# lptA – Lipopolysaccharide export system protein LptA in Escherichia coli [P0ADV1]

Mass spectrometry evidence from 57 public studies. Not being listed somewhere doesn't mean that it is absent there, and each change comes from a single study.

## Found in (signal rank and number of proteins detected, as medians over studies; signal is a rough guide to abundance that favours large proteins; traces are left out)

cultured cells (Escherichia coli with Eggerthella lenta) — #340 of 1300 (1 study)
biofilm — #560 of 2100 (2 studies, 330 to 780)
cultured cells (Escherichia coli with Escherichia phage hildybeyeler) — #680 of 2400 (1 study)
cultured cells — #760 of 1800 (49 studies, middle half 540 to 880)
cultured cells (Escherichia coli with Escherichia virus T7) — #940 of 2700 (1 study)
cultured cells (Escherichia coli with Piromyces finnis) — #1100 of 1600 (1 study)

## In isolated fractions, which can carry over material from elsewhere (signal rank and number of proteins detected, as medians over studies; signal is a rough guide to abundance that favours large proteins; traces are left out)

cultured cells, extracellular vesicles — #140 of 580 (1 study)
cultured cells, insoluble fraction — #390 of 2000 (2 studies, 350 to 430)
cultured cells, membrane vesicles — #430 of 1500 (1 study)
cultured cells, membrane vesicles, gradient fraction 8 — #490 of 2000 (1 study)
cultured cells, membrane vesicles, gradient fraction 7 — #520 of 2000 (1 study)

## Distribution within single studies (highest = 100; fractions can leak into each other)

fractions of cultured cells: membrane vesicles, gradient fraction 8 100, membrane vesicles, gradient fraction 7 98, membrane vesicles 84, membrane vesicles, gradient fraction 10 78, down to membrane vesicles, gradient fraction 2 20

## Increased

Escherichia coli ATCC 25922 grown to early stationary phase in Mueller-Hinton broth | nitroxoline-resistant mutant M10 vs wild type | 1.6× (n=4)

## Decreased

Escherichia coli K-12 MG1655 cultures | 5x rnpA49 amplification vs rnpA49 parent, both at 40 C | 1.6× (n=2)

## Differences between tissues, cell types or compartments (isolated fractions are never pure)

Escherichia coli K-12 MG1655 cells grown in LB to early stationary phase | Tris/Triton X-100-soluble fraction vs Tris-soluble fraction | 1.7× higher (n=3)